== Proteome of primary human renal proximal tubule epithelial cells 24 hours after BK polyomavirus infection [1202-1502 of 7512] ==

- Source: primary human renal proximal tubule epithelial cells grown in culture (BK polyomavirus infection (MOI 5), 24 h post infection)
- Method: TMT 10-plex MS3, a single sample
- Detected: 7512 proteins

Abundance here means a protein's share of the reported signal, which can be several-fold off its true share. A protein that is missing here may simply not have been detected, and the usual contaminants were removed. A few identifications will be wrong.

1202. GNAI2 (Guanine nucleotide-binding protein G(i) subunit alpha-2) — 0.02%
1203. ENAH (Protein enabled homolog) — 0.02%
1204. SETD3 (Actin-histidine N-methyltransferase) — 0.02%
1205. PPA2 (Inorganic pyrophosphatase 2, mitochondrial) — 0.02%
1206. COLGALT1 (Procollagen galactosyltransferase 1) — 0.02%
1207. NUCB2 (Nucleobindin-2) — 0.02%
1208. ITGA2 (Integrin alpha-2) — 0.02%
1209. BCR (Breakpoint cluster region protein) — 0.02%
1210. APLP2 (Amyloid beta precursor like protein 2) — 0.02%
1211. ACAT2 (Acetyl-CoA acetyltransferase, cytosolic) — 0.02%
1212. TRIP12 (E3 ubiquitin-protein ligase TRIP12) — 0.02%
1213. AHCYL1 (S-adenosylhomocysteine hydrolase-like protein 1) — 0.02%
1214. FHOD1 (FH1/FH2 domain-containing protein 1) — 0.02%
1215. JPT2 (Jupiter microtubule associated homolog 2) — 0.02%
1216. ALDH6A1 (Methylmalonate-semialdehyde/malonate-semialdehyde dehydrogenase [acylating], mitochondrial) — 0.02%
1217. CUL3 (Cullin-3) — 0.02%
1218. POGZ (Pogo transposable element with ZNF domain) — 0.02%
1219. ARHGAP1 (Rho GTPase-activating protein 1) — 0.02%
1220. NEMF (Ribosome quality control complex subunit NEMF) — 0.02%
1221. EHBP1L1 (EH domain-binding protein 1-like protein 1) — 0.02%
1222. GTF2F2 (General transcription factor IIF subunit 2) — 0.02%
1223. LRSAM1 (E3 ubiquitin-protein ligase LRSAM1) — 0.02%
1224. COPE (Coatomer subunit epsilon) — 0.02%
1225. PLOD1 (Procollagen-lysine,2-oxoglutarate 5-dioxygenase 1) — 0.02%
1226. CEBPZ (CCAAT/enhancer-binding protein zeta) — 0.02%
1227. ARHGAP10 (Rho GTPase-activating protein 10) — 0.02%
1228. MAP4K4 (Mitogen-activated protein kinase kinase kinase kinase 4) — 0.02%
1229. BCKDK (Branched-chain alpha-ketoacid dehydrogenase kinase) — 0.02%
1230. SNTB1 (Beta-1-syntrophin) — 0.02%
1231. NUCB1 (Nucleobindin-1) — 0.02%
1232. SUCLG2 (Succinate--CoA ligase [GDP-forming] subunit beta, mitochondrial) — 0.02%
1233. HSD17B10 (3-hydroxyacyl-CoA dehydrogenase type-2) — 0.02%
1234. ADSS2 (Adenylosuccinate synthetase isozyme 2) — 0.02%
1235. DIDO1 (Death-inducer obliterator 1) — 0.02%
1236. SPART (Spartin) — 0.02%
1237. VPS13A (Intermembrane lipid transfer protein VPS13A) — 0.02%
1238. PUM1 (Pumilio homolog 1) — 0.02%
1239. CPM (Carboxypeptidase M) — 0.02%
1240. AFG2A (ATPase family gene 2 protein homolog A) — 0.02%
1241. SRM (Spermidine synthase) — 0.02%
1242. BOP1 (Ribosome biogenesis protein BOP1) — 0.02%
1243. OAT (Ornithine aminotransferase, mitochondrial) — 0.02%
1244. STMN1 (Stathmin) — 0.02%
1245. NHS (Actin remodeling regulator NHS) — 0.02%
1246. NF1 (Neurofibromin) — 0.02%
1247. DYNLL1 (Dynein light chain 1, cytoplasmic) — 0.02%
1248. EFL1 (Elongation factor-like GTPase 1) — 0.02%
1249. SRI (Sorcin) — 0.02%
1250. NCEH1 (Neutral cholesterol ester hydrolase 1) — 0.02%
1251. SEC63 (Translocation protein SEC63 homolog) — 0.02%
1252. PARP9 (Protein mono-ADP-ribosyltransferase PARP9) — 0.02%
1253. UBE3A (Ubiquitin-protein ligase E3A) — 0.02%
1254. PSME1 (Proteasome activator complex subunit 1) — 0.02%
1255. HIP1R (Huntingtin-interacting protein 1-related protein) — 0.02%
1256. ATL3 (Atlastin-3) — 0.02%
1257. SWAP70 (Switch-associated protein 70) — 0.02%
1258. ATM (Serine-protein kinase ATM) — 0.02%
1259. ZC3HAV1 (Zinc finger CCCH-type antiviral protein 1) — 0.02%
1260. ADAMTS1 (A disintegrin and metalloproteinase with thrombospondin motifs 1) — 0.02%
1261. REPS1 (RalBP1-associated Eps domain-containing protein 1) — 0.02%
1262. NRP1 (Neuropilin-1) — 0.02%
1263. STUB1 (E3 ubiquitin-protein ligase CHIP) — 0.02%
1264. OCRL (Inositol polyphosphate 5-phosphatase OCRL) — 0.02%
1265. TP53BP2 (Apoptosis-stimulating of p53 protein 2) — 0.02%
1266. CNBP (CCHC-type zinc finger nucleic acid binding protein) — 0.02%
1267. WDR36 (WD repeat-containing protein 36) — 0.02%
1268. SKP1 (S-phase kinase-associated protein 1) — 0.02%
1269. SNX6 (Sorting nexin-6) — 0.02%
1270. RHPN2 (Rhophilin-2) — 0.02%
1271. RBM19 (Probable RNA-binding protein 19) — 0.02%
1272. CC2D1B (Coiled-coil and C2 domain-containing protein 1B) — 0.02%
1273. DBNL (Drebrin-like protein) — 0.02%
1274. CC2D1A (Coiled-coil and C2 domain-containing protein 1A) — 0.019%
1275. VAV2 (Guanine nucleotide exchange factor VAV2) — 0.019%
1276. ABCC4 (ATP-binding cassette sub-family C member 4) — 0.019%
1277. RPL24 (Large ribosomal subunit protein eL24) — 0.019%
1278. CPSF3 (Cleavage and polyadenylation specificity factor subunit 3) — 0.019%
1279. DCBLD2 (Discoidin, CUB and LCCL domain-containing protein 2) — 0.019%
1280. OSBPL8 (Oxysterol-binding protein-related protein 8) — 0.019%
1281. EXOC7 (Exocyst complex component 7) — 0.019%
1282. NCAPH (Condensin complex subunit 2) — 0.019%
1283. VLDLR (Very low-density lipoprotein receptor) — 0.019%
1284. KIAA1671 (Uncharacterized protein KIAA1671) — 0.019%
1285. SHMT1 (Serine hydroxymethyltransferase, cytosolic) — 0.019%
1286. NCOR2 (Nuclear receptor corepressor 2) — 0.019%
1287. LAMA1 (Laminin subunit alpha-1) — 0.019%
1288. STAG2 (Cohesin subunit SA-2) — 0.019%
1289. PIP4K2B (Phosphatidylinositol 5-phosphate 4-kinase type-2 beta) — 0.019%
1290. EPS15 (Epidermal growth factor receptor substrate 15) — 0.019%
1291. NAPG (Gamma-soluble NSF attachment protein) — 0.019%
1292. TYMP (Thymidine phosphorylase) — 0.019%
1293. THOP1 (Thimet oligopeptidase) — 0.019%
1294. PPP1R18 (Phostensin) — 0.019%
1295. WASHC5 (WASH complex subunit 5) — 0.019%
1296. H3BN98 (40S ribosomal protein S15a) — 0.019%
1297. JAK1 (Tyrosine-protein kinase JAK1) — 0.019%
1298. RIPK1 (Receptor-interacting serine/threonine-protein kinase 1) — 0.019%
1299. ERO1A (ERO1-like protein alpha) — 0.019%
1300. KDM3B (Lysine-specific demethylase 3B) — 0.019%
1301. SERPINB1 (Leukocyte elastase inhibitor) — 0.019%
1302. RPS26 (Small ribosomal subunit protein eS26) — 0.019%
1303. GLO1 (Lactoylglutathione lyase) — 0.019%
1304. DNAJC8 (DnaJ homolog subfamily C member 8) — 0.019%
1305. RPL27A (Large ribosomal subunit protein uL15) — 0.019%
1306. SLC3A2 (Amino acid transporter heavy chain SLC3A2) — 0.019%
1307. ANKLE2 (Ankyrin repeat and LEM domain-containing protein 2) — 0.019%
1308. ACSL3 (Fatty acid CoA ligase Acsl3) — 0.019%
1309. CUL4A (Cullin-4A) — 0.019%
1310. PRDX4 (Peroxiredoxin-4) — 0.019%
1311. FXR1 (RNA-binding protein FXR1) — 0.019%
1312. RAB3GAP1 (Rab3 GTPase-activating protein catalytic subunit) — 0.019%
1313. DNTTIP2 (Deoxynucleotidyltransferase terminal-interacting protein 2) — 0.019%
1314. CORO7 (Coronin-7) — 0.019%
1315. ABR (Active breakpoint cluster region-related protein) — 0.019%
1316. YBX3 (Y-box-binding protein 3) — 0.019%
1317. RBM27 (RNA-binding protein 27) — 0.019%
1318. SEC14L2 (SEC14-like protein 2) — 0.019%
1319. USP24 (Ubiquitin carboxyl-terminal hydrolase 24) — 0.019%
1320. VASP (Vasodilator-stimulated phosphoprotein) — 0.019%
1321. POGLUT2 (Protein O-glucosyltransferase 2) — 0.019%
1322. RABEP1 (Rab GTPase-binding effector protein 1) — 0.019%
1323. DDX18 (ATP-dependent RNA helicase DDX18) — 0.019%
1324. SBDS (Ribosome maturation protein SBDS) — 0.019%
1325. SNRPA1 (U2 small nuclear ribonucleoprotein A') — 0.019%
1326. RAI1 (Retinoic acid-induced protein 1) — 0.019%
1327. ACADM (Medium-chain specific acyl-CoA dehydrogenase, mitochondrial) — 0.019%
1328. STK10 (Serine/threonine-protein kinase 10) — 0.019%
1329. TMPO (Lamina-associated polypeptide 2, isoform alpha) — 0.019%
1330. PLEKHA7 (Pleckstrin homology domain-containing family A member 7) — 0.019%
1331. GNL2 (Nucleolar GTP-binding protein 2) — 0.019%
1332. SSH3 (Protein phosphatase Slingshot homolog 3) — 0.019%
1333. SRSF1 (Serine/arginine-rich splicing factor 1) — 0.019%
1334. CCDC6 (Coiled-coil domain-containing protein 6) — 0.019%
1335. SPAG1 (Sperm-associated antigen 1) — 0.019%
1336. DNAJA1 (DnaJ homolog subfamily A member 1) — 0.019%
1337. TBCD (Tubulin-specific chaperone D) — 0.019%
1338. FLOT1 (Flotillin-1) — 0.019%
1339. GRIPAP1 (GRIP1-associated protein 1) — 0.019%
1340. EXOC8 (Exocyst complex component 8) — 0.019%
1341. APPL1 (DCC-interacting protein 13-alpha) — 0.019%
1342. NDUFS8 (NADH dehydrogenase [ubiquinone] iron-sulfur protein 8, mitochondrial) — 0.019%
1343. RFC4 (Replication factor C subunit 4) — 0.019%
1344. DCTN2 (Dynactin subunit 2) — 0.019%
1345. SEH1L (Nucleoporin SEH1) — 0.019%
1346. GLYR1 (Cytokine-like nuclear factor N-PAC) — 0.019%
1347. WDR70 (WD repeat-containing protein 70) — 0.019%
1348. ALDH1B1 (Aldehyde dehydrogenase X, mitochondrial) — 0.019%
1349. FTSJ3 (pre-rRNA 2'-O-ribose RNA methyltransferase FTSJ3) — 0.019%
1350. SPECC1L (Cytospin-A) — 0.019%
1351. FARP1 (FERM, ARHGEF and pleckstrin domain-containing protein 1) — 0.019%
1352. RAP1GDS1 (Rap1 GTPase-GDP dissociation stimulator 1) — 0.019%
1353. RBM28 (RNA-binding protein 28) — 0.019%
1354. FRG1 (Protein FRG1) — 0.019%
1355. NF2 (Merlin) — 0.019%
1356. SPECC1 (Cytospin-B) — 0.019%
1357. TBCE (Tubulin-specific chaperone E) — 0.019%
1358. PDLIM1 (PDZ and LIM domain protein 1) — 0.019%
1359. ADD3 (Gamma-adducin) — 0.019%
1360. CPSF1 (Cleavage and polyadenylation specificity factor subunit 1) — 0.019%
1361. GTF3C4 (General transcription factor 3C polypeptide 4) — 0.019%
1362. BLMH (Bleomycin hydrolase) — 0.019%
1363. EXOC5 (Exocyst complex component 5) — 0.019%
1364. SRP54 (Signal recognition particle subunit SRP54) — 0.019%
1365. RHOC (Rho-related GTP-binding protein RhoC) — 0.019%
1366. WASHC4 (WASH complex subunit 4) — 0.019%
1367. RBM12 (RNA-binding protein 12) — 0.019%
1368. CHMP1A (Charged multivesicular body protein 1a) — 0.019%
1369. U2SURP (U2 snRNP-associated SURP motif-containing protein) — 0.019%
1370. SPON1 (Spondin-1) — 0.019%
1371. NOL8 (Nucleolar protein 8) — 0.019%
1372. AK5 (Adenylate kinase isoenzyme 5) — 0.019%
1373. WIZ (Protein Wiz) — 0.019%
1374. NDUFV1 (NADH dehydrogenase [ubiquinone] flavoprotein 1, mitochondrial) — 0.019%
1375. IL18 (Interleukin-18) — 0.019%
1376. CUTA (Protein CutA) — 0.019%
1377. BCL2L2 (Bcl-2-like protein 2) — 0.019%
1378. LACTB2 (Endoribonuclease LACTB2) — 0.019%
1379. SH3KBP1 (SH3 domain-containing kinase-binding protein 1) — 0.018%
1380. ACAD11 (Acyl-CoA dehydrogenase family member 11) — 0.018%
1381. FUS (RNA-binding protein FUS) — 0.018%
1382. MCTS1 (Malignant T-cell-amplified sequence 1) — 0.018%
1383. DICER1 (Endoribonuclease Dicer) — 0.018%
1384. COPS4 (COP9 signalosome complex subunit 4) — 0.018%
1385. LGALS3 (Galectin-3) — 0.018%
1386. DTYMK (Thymidylate kinase) — 0.018%
1387. DENND4C (DENN domain-containing protein 4C) — 0.018%
1388. ATAD1 (Outer mitochondrial transmembrane helix translocase) — 0.018%
1389. LIMCH1 (LIM and calponin homology domains-containing protein 1) — 0.018%
1390. TTLL12 (Tubulin--tyrosine ligase-like protein 12) — 0.018%
1391. THADA (tRNA (32-2'-O)-methyltransferase regulator THADA) — 0.018%
1392. TAOK1 (Serine/threonine-protein kinase TAO1) — 0.018%
1393. HPRT1 (Hypoxanthine-guanine phosphoribosyltransferase) — 0.018%
1394. PPP1CC (Serine/threonine-protein phosphatase PP1-gamma catalytic subunit) — 0.018%
1395. DLAT (Dihydrolipoyllysine-residue acetyltransferase component of pyruvate dehydrogenase complex, mitochondrial) — 0.018%
1396. SF3A3 (Splicing factor 3A subunit 3) — 0.018%
1397. H2AX (Histone H2AX) — 0.018%
1398. S100A10 (Protein S100-A10) — 0.018%
1399. SH3GL1 (Endophilin-A2) — 0.018%
1400. HP1BP3 (Heterochromatin protein 1-binding protein 3) — 0.018%
1401. ZFYVE19 (Abscission/NoCut checkpoint regulator) — 0.018%
1402. EEF1B2 (Elongation factor 1-beta) — 0.018%
1403. HOOK1 (Protein Hook homolog 1) — 0.018%
1404. PPFIA1 (Liprin-alpha-1) — 0.018%
1405. ARF3 (ADP-ribosylation factor 3) — 0.018%
1406. PSPH (Phosphoserine phosphatase) — 0.018%
1407. ZPR1 (Zinc finger protein ZPR1) — 0.018%
1408. PTMS (Parathymosin) — 0.018%
1409. GOLGA2 (Golgin subfamily A member 2) — 0.018%
1410. AK4 (Adenylate kinase 4, mitochondrial) — 0.018%
1411. GNL3 (Guanine nucleotide-binding protein-like 3) — 0.018%
1412. NEFL (Neurofilament light polypeptide) — 0.018%
1413. CTR9 (RNA polymerase-associated protein CTR9 homolog) — 0.018%
1414. SET (Protein SET) — 0.018%
1415. SEC61A1 (Protein transport protein Sec61 subunit alpha isoform 1) — 0.018%
1416. MYDGF (Myeloid-derived growth factor) — 0.018%
1417. GIT1 (ARF GTPase-activating protein GIT1) — 0.018%
1418. MIA2 (Melanoma inhibitory activity protein 2) — 0.018%
1419. OAS3 (2'-5'-oligoadenylate synthase 3) — 0.018%
1420. TFAM (Transcription factor A, mitochondrial) — 0.018%
1421. LMAN2 (Vesicular integral-membrane protein VIP36) — 0.018%
1422. PRPS2 (Ribose-phosphate pyrophosphokinase 2) — 0.018%
1423. KIF2A (Kinesin-like protein KIF2A) — 0.018%
1424. PSIP1 (PC4 and SFRS1-interacting protein) — 0.018%
1425. CRYBG1 (Beta/gamma crystallin domain-containing protein 1) — 0.018%
1426. ARPC1A (Actin-related protein 2/3 complex subunit 1A) — 0.018%
1427. AIMP2 (Aminoacyl tRNA synthase complex-interacting multifunctional protein 2) — 0.018%
1428. SRGAP1 (SLIT-ROBO Rho GTPase-activating protein 1) — 0.018%
1429. RB1 (Retinoblastoma-associated protein) — 0.018%
1430. CLMN (Calmin) — 0.018%
1431. FBL (rRNA 2'-O-methyltransferase fibrillarin) — 0.018%
1432. STAM (Signal transducing adapter molecule 1) — 0.018%
1433. EPHX1 (Epoxide hydrolase 1) — 0.018%
1434. MAPRE1 (Microtubule-associated protein RP/EB family member 1) — 0.018%
1435. FAM3C (Protein FAM3C) — 0.018%
1436. SAMM50 (Sorting and assembly machinery component 50 homolog) — 0.018%
1437. SLC25A13 (Electrogenic aspartate/glutamate antiporter SLC25A13, mitochondrial) — 0.018%
1438. ATRX (Transcriptional regulator ATRX) — 0.018%
1439. PRPF31 (U4/U6 small nuclear ribonucleoprotein Prp31) — 0.018%
1440. SLC20A1 (Sodium-dependent phosphate transporter 1) — 0.018%
1441. ZC3H15 (Zinc finger CCCH domain-containing protein 15) — 0.018%
1442. VPS11 (Vacuolar protein sorting-associated protein 11 homolog) — 0.018%
1443. PSMB5 (Proteasome subunit beta type-5) — 0.018%
1444. LAD1 (Ladinin-1) — 0.018%
1445. TRMT1 (tRNA (guanine(26)-N(2))-dimethyltransferase) — 0.018%
1446. POLR1B (DNA-directed RNA polymerase I subunit RPA2) — 0.018%
1447. P3H2 (Prolyl 3-hydroxylase 2) — 0.018%
1448. TXN (Thioredoxin) — 0.018%
1449. CAB39 (Calcium-binding protein 39) — 0.018%
1450. TXLNG (Gamma-taxilin) — 0.018%
1451. QPRT (Nicotinate-nucleotide pyrophosphorylase [carboxylating]) — 0.018%
1452. RAB7A (Ras-related protein Rab-7a) — 0.018%
1453. CHD2 (Chromodomain-helicase-DNA-binding protein 2) — 0.018%
1454. TNPO1 (Transportin-1) — 0.018%
1455. NMT1 (Glycylpeptide N-tetradecanoyltransferase 1) — 0.018%
1456. SPR (Sepiapterin reductase) — 0.018%
1457. CEMIP2 (Cell surface hyaluronidase CEMIP2) — 0.018%
1458. ALDH4A1 (Delta-1-pyrroline-5-carboxylate dehydrogenase, mitochondrial) — 0.018%
1459. TBCA (Tubulin-specific chaperone A) — 0.018%
1460. BICC1 (Protein bicaudal C homolog 1) — 0.018%
1461. DUT (Deoxyuridine 5'-triphosphate nucleotidohydrolase, mitochondrial) — 0.018%
1462. CDC23 (Cell division cycle protein 23 homolog) — 0.018%
1463. HMGN5 (High mobility group nucleosome-binding domain-containing protein 5) — 0.018%
1464. UHRF1 (E3 ubiquitin-protein ligase UHRF1) — 0.018%
1465. PGP (Glycerol-3-phosphate phosphatase) — 0.018%
1466. GSDME (Gasdermin-E) — 0.018%
1467. NIT2 (Omega-amidase NIT2) — 0.018%
1468. ITGA6 (Integrin alpha-6) — 0.018%
1469. BPTF (Nucleosome-remodeling factor subunit BPTF) — 0.018%
1470. RPLP2 (Large ribosomal subunit protein P2) — 0.018%
1471. AP1G1 (AP-1 complex subunit gamma-1) — 0.018%
1472. MTAP (S-methyl-5'-thioadenosine phosphorylase) — 0.018%
1473. ERCC6L (DNA excision repair protein ERCC-6-like) — 0.018%
1474. ANAPC1 (Anaphase-promoting complex subunit 1) — 0.018%
1475. KLC2 (Kinesin light chain 2) — 0.018%
1476. WAPL (Wings apart-like protein homolog) — 0.018%
1477. UBASH3B (Ubiquitin-associated and SH3 domain-containing protein B) — 0.018%
1478. PPP1R10 (Serine/threonine-protein phosphatase 1 regulatory subunit 10) — 0.018%
1479. PLRG1 (Pleiotropic regulator 1) — 0.018%
1480. HEATR5B (HEAT repeat-containing protein 5B) — 0.018%
1481. GPRC5C (G-protein coupled receptor family C group 5 member C) — 0.018%
1482. PGM3 (Phosphoacetylglucosamine mutase) — 0.018%
1483. ZNFX1 (NFX1-type zinc finger-containing protein 1) — 0.018%
1484. POLR1C (DNA-directed RNA polymerases I and III subunit RPAC1) — 0.018%
1485. ZW10 (Centromere/kinetochore protein zw10 homolog) — 0.018%
1486. VDAC3 (Non-selective voltage-gated ion channel VDAC3) — 0.018%
1487. ACTR1A (Alpha-centractin) — 0.018%
1488. SNRPD2 (Small nuclear ribonucleoprotein Sm D2) — 0.018%
1489. HPS3 (BLOC-2 complex member HPS3) — 0.018%
1490. TMOD3 (Tropomodulin-3) — 0.018%
1491. PSME2 (Proteasome activator complex subunit 2) — 0.017%
1492. PUS7 (Pseudouridylate synthase 7 homolog) — 0.017%
1493. LAMB3 (Laminin subunit beta-3) — 0.017%
1494. VAT1 (Synaptic vesicle membrane protein VAT-1 homolog) — 0.017%
1495. ARHGAP12 (Rho GTPase-activating protein 12) — 0.017%
1496. ANAPC7 (Anaphase-promoting complex subunit 7) — 0.017%
1497. CPSF2 (Cleavage and polyadenylation specificity factor subunit 2) — 0.017%
1498. NSFL1C (NSFL1 cofactor p47) — 0.017%
1499. OSBP (Oxysterol-binding protein 1) — 0.017%
1500. VPS26A (Vacuolar protein sorting-associated protein 26A) — 0.017%
1501. TBL2 (Transducin beta-like protein 2) — 0.017%
1502. APBB1IP (Amyloid beta A4 precursor protein-binding family B member 1-interacting protein) — 0.017%